Title: Proteome of naive B cells sorted from mouse lymph nodes [1-457 of 6863]

CD19+ B cells were sorted by flow cytometry directly from the lymph nodes of adult C57BL/6 mice and frozen without culture. Naive B cells are small, quiescent cells that have not yet met antigen or another activating signal. Proteins were measured by label-free data-independent acquisition mass spectrometry.

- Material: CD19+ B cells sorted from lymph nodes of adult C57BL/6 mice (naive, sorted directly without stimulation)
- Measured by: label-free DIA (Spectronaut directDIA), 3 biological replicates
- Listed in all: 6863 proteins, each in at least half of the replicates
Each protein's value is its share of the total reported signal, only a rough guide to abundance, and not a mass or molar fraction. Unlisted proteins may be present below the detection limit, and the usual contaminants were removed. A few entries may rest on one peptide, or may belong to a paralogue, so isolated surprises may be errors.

Gene name,Abundance (ppm)
Actb,74000
H4c1,56000
H1-3,34000
H2bc7,34000
Hist1h2af,26000
H3c1,18000
Lcp1,12000
H1-2,10000
Gapdh,9500
H1-1,9000
H1-4,8900
Coro1a,8800
H1-5,8700
Myh9,7900
Ppia,7600
Pfn1,7100
Eef1a1,6400
Lmnb1,5700
Ubb/Ubc,5500
Cfl1,5500
Hsp90ab1,4800
Tkt,4600
Hnrnpa2b1,4400
Hnrnpu,4300
Eno1,4200
Hspa8,4100
Msn,3900
Vim,3900
Hmgb1,3800
Samhd1,3700
Atp5f1b,3700
Hmgb2,3500
Tubb4b,3400
Mdh1,3400
Flna,3300
Hnrnpa3,3300
Tuba1b,3300
Arhgdib,3200
Ncl,3200
Ptpn6,3200
Macroh2a1,3200
Eef2,3100
Slc25a5,3100
Iqgap1,3000
Atp5f1a,3000
Ywhaz,2900
Cltc,2900
Hnrnpk,2700
Rdx,2700
Serpinb1a,2600
Cap1,2600
Hnrnpm,2500
Pkm,2400
Arhgdia,2300
Parp1,2300
Mdh2,2200
Anxa6,2100
Aldoa,2000
Hspd1,1900
Pdia3,1900
Hspa5,1900
Tln1,1900
Ahcy,1900
Calr,1900
Hnrnpl,1800
Ran,1800
Rac1,1800
Taldo1,1800
Pml,1700
Actr3,1700
Capg,1600
Uba1,1600
Pyhin1,1600
Hnrnpd,1600
Dhx9,1600
Ywhab,1600
Cotl1,1500
Alb,1500
Vcp,1500
Prdx1,1500
Npm1,1500
Gimap4,1500
Sfpq,1500
Ptprc,1500
Ptma,1500
Ddx17,1400
Ldha,1400
Tmpo,1400
Lsp1,1400
Anp32a,1400
Ddx39a,1400
Tpm3,1400
Hsp90aa1,1400
Rps3,1400
H2-Ab1,1400
Rack1,1400
Hnrnpf,1300
Arpc2,1300
Capzb,1300
Gdi2,1300
Aldh2,1300
Rcc2,1300
Wdr1,1300
Arpc1b,1300
Sptan1,1300
Cd74,1200
Rac2,1200
Vars1,1200
Hnrnpa1,1200
Hnrnph1,1200
Rhoa,1200
Ptbp1,1200
Akr1b1,1200
Pgk1,1200
Tpi1,1200
Lmnb2,1200
Clic1,1100
Ezr,1100
Prpf8,1100
Sptbn1,1100
Fbl,1100
Snrnp200,1100
Hsp90b1,1100
Hp1bp3,1000
Nme2,1000
Dync1h1,1000
Actr2,1000
Lbr,1000
Eif4a2,1000
Cs,1000
Aco2,1000
Nop56,1000
Trap1,1000
Rps4x,1000
Nono,960
Snx2,960
Rps3a,940
Hnrnpc,940
Actn4,940
Hspa4,930
Arpc4,920
Sub1,920
Tagln2,920
Got2,900
Ddx5,890
Rplp0,890
Srsf1,880
Psme1,880
Cbx3,870
Park7,870
Dock2,860
Syk,860
Pcbp1,850
Esyt1,850
H2az1/H2az2,850
H2ac20,830
Pcbp2,830
Cct3,830
Actg1,830
Cct8,830
Plcg2,820
Ighm,820
Rpsa,810
Rpl7a,810
Il16,810
Anp32b,800
Rpl6,790
Capza1,790
Eif5a,790
Hnrnpul2,790
Arpc3,790
Swap70,780
Glud1,770
Cct4,770
Numa1,770
Eif4a3,770
Atic,760
Ppp2r1a,750
Csk,740
Hadha,740
Eftud2,730
Atp2a3,720
Cyrib,720
Gsn,720
Hcls1,710
Rpl3,710
Nop58,710
Tcp1,700
Inpp5d,700
Tardbp,700
Kpnb1,700
Slc25a3,700
Sf3b3,690
Apex1,690
Acsf2,690
Hspe1,680
H2-Aa,680
Mybbp1a,680
Rps8,670
Rps13,670
Ddx21,670
Phb2,670
Dbnl,670
Cct2,670
Arf1,670
Sf3b1,660
Khsrp,660
Prpf19,660
Snu13,650
Tufm,650
Fmnl1,640
Lta4h,640
Tcof1,640
Fermt3,640
H2ac21,640
Top2b,640
Trim28,630
Set,630
Rps11,620
Rps12,620
Cdc42,620
Rps18,620
Stip1,620
Hspa9,620
Dek,620
Eef1g,620
Snx5,610
Vdac2,610
Matr3,600
Sarnp,600
Rps7,600
Pdia4,580
Snrpd3,580
Cct5,580
Srsf3,580
Ahsg,580
Wdfy4,580
Gpi,580
Sh3bgrl3,570
Asap2,570
Myl12b,570
Rbmx,570
Rab7a,570
H2-D1,560
Dhx15,560
Pgam1,560
Bin1,560
Rpl5,560
Rpn1,560
Psme2,560
Rpl30,550
Alyref,550
Ssb,550
Gnai2,550
Idh3g,550
Elavl1,550
Fh,550
Cct6a,550
Sod1,550
Rps16,550
Rpl23,550
Rpl12,540
Snrpd2,540
Rpl8,540
Ddx39b,540
Eef1d,540
Vasp,530
Hcfc1,530
Gpx1,530
Rps2,530
Acly,530
Stat1,520
Ddx3x,520
Fubp1,520
Pgd,520
Smarca5,510
Rps5,510
Hnrnpab,510
Ptbp3,510
Cct7,510
Rpl13,500
Tapbp,500
Ptk2b,500
Uqcrc2,500
Psma1,500
H2-K1,500
Dcps,500
Rpl10,490
Arhgef1,490
Smc1a,490
Rpl14,490
Pabpc1,490
Rplp2,490
Pebp1,490
Ube2n,490
Ube2i,490
Myo1g,480
Usp5,480
Rps9,480
P4hb,480
Ywhae,480
Sp100,480
Dpysl2,480
Dars1,480
Phb1,470
Smchd1,470
Gstp1,470
Rap1a,470
Rps25,470
Api5,470
Eif4a1,470
Hnrnpa0,470
Tmsb4x,470
Cand1,460
Ms4a1,460
Uggt1,460
Actr3b,460
Ppib,460
Pfas,460
Mthfd1l,460
Xpo1,460
Rbm14,460
Prdx5,450
Sri,450
Psma7,450
Gpd1l,450
Hmgn2,450
Uqcrc1,450
Arhgap45,450
Hnrnpr,450
Smc3,440
Rps6,440
Impa1,440
Psma6,440
Rpl27,440
Eif3a,430
Cep162,430
Ywhaq,430
Hadhb,430
Ap1b1,430
Rpl4,420
Prkcb,420
Atp5po,420
Sf3b2,420
Rpl10a,420
Sdha,410
Rab11b,410
P01881,410
Eml4,410
Srsf2,410
Ppp1cc,400
Dnm2,400
Ephx1,400
Pa2g4,400
Sf3a1,400
Pnp,400
Rpl23a,400
Srsf7,400
Supt16h,400
Rpl7,400
Rps14,400
Rpl18a,400
Cnp,390
Tcea1,390
Serbp1,390
Cnn2,390
Ogdh,390
Cycs,390
Canx,390
Rnh1,390
Etfa,390
Snrpd1,390
Tubb5,390
Cd22,390
Psmb1,380
Rpl11,380
Rps17,380
Dnajc9,380
Dock8,380
Atp5pd,380
Ddb1,380
Acin1,380
Psma4,380
Ddx1,370
Dkc1,370
Rps23,370
Grb2,370
Prdx2,370
Pds5b,370
Tubb2a,370
Plec,370
Copa,360
Myl6,360
Rpl17,360
Bank1,360
Coro7,360
Rpl22,360
U2af2,360
Nup210,360
Snd1,350
Eprs1,350
Fis1,350
Rpl24,350
Hmgb3,350
Prdx6,350
Ssrp1,350
Ruvbl2,350
Rbm39,340
Elmo1,340
Myo1c,340
Cox4i1,340
Ganab,340
Hnrnpul1,340
Mtco2,340
Tpm4,340
Raly,340
Psma3,340
Srrt,340
Hsph1,330
Mecp2,330
Rnf213,330
Capza2,330
Fus,330
Psmd2,330
Rps15a,330
Cnn3,330
Sumo3,330
Anxa5,330
Rps20,330
Acat1,330
Tuba4a,330
Tap2,330
Sun2,330
Dpp3,330
Acaa2,330
Coro1c,330
Adh5,320
Rcc1,320
Ubtf,320
Cybc1,320
Rbbp4,320
Hdgf,320
Phgdh,320
Polr2a,320
Sp110,320
Atp5pb,320
Lasp1,320
Pdia6,320
Ilf3,320
Tap1,320
Ruvbl1,320
Nap1l1,320
Rpl26,310
Arpc5,310
Uba2,310
Gimap7,310
Sh3kbp1,310

Histones H1, H2A, H2B, H3 and H4 rank near the top alongside actin, which fits a small resting lymphocyte whose nucleus takes up much of the cell. Haematopoietic cytoskeletal and signalling proteins such as plastin-2, coronin-1A, the phosphatase SHP-1 (Ptpn6) and Rho GDP-dissociation inhibitor 2 are also among the most abundant.